DAD1 – Dolichyl-diphosphooligosaccharide--protein glycosyltransferase subunit DAD1 in Sus scrofa

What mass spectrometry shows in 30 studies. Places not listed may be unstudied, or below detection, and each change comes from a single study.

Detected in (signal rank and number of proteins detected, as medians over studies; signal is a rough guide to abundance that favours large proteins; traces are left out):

- pituitary gland — #280 of 6400 (1 study)
- pancreas — #380 of 6500 (2 studies, 310 to 450)
- monocyte-derived macrophages — #68 of 170 (1 study)
- monocyte-derived macrophages (Sus scrofa with African swine fever virus) — #87 of 270 (1 study)
- monocyte-derived macrophages (Sus scrofa with Suid alphaherpesvirus 1) — #77 of 200 (1 study)
- oocytes — #250 of 1700 (1 study)
- liver — #460 of 5600 (1 study)
- pancreatic ductal organoids — #640 of 8300 (1 study)
- articular cartilage — #180 of 520 (1 study)
- lung — #630 of 6100 (1 study)
- WSL cells — #620 of 3300 (2 studies, 300 to 950)
- longissimus dorsi muscle — #870 of 5100 (1 study)
- proximal colon — #760 of 3500 (1 study)
- cecum — #780 of 3500 (1 study)
- muscle satellite cells — #860 of 2700 (1 study)
- small intestine submucosa — #620 of 1300 (1 study)
- granulosa cells — #1000 of 3100 (1 study)
- lung — #1300 of 4600 (1 study)
- jejunum — #1200 of 3500 (1 study)
- jejunum (Sus scrofa domesticus with Porcine epidemic diarrhea virus) — #760 of 1300 (1 study)
- jejunum — #800 of 1300 (1 study)
- vocal fold — #920 of 1600 (1 study)
- stomach pylorus — #1300 of 3000 (1 study)
- liver — #950 of 1500 (1 study)
- duodenum — #1600 of 3500 (1 study)
- IPEC-J2 cells (Sus scrofa with Salmonella enterica) — #1300 of 2100 (1 study)
- artery — #1300 of 2100 (1 study)
- ileum — #1600 of 3300 (1 study)
- skeletal muscle — #1600 of 3000 (1 study)
- heart left ventricle — #1800 of 3500 (1 study)
- breast — #1400 of 2200 (1 study)
- anterior pituitary cells — #2500 of 6400 (1 study)
- peripheral blood mononuclear cells — #1700 of 2800 (1 study)
- caudate nucleus — #2200 of 5100 (1 study)
- IPEC-J2 cells — #1400 of 2000 (1 study)
- distal colon — #1900 of 3200 (1 study)
- heart — #1600 of 2400 (1 study)
- lung upper lobe — #1900 of 2900 (1 study)
- lung lower lobe — #2200 of 3200 (1 study)
- endometrium — #3200 of 5100 (1 study)

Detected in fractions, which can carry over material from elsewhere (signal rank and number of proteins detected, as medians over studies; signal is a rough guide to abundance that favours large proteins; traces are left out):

- breast, decellularized extracellular matrix — #280 of 1300 (1 study)
- gastric parietal cells, stimulation-associated vesicles — #630 of 2400 (1 study)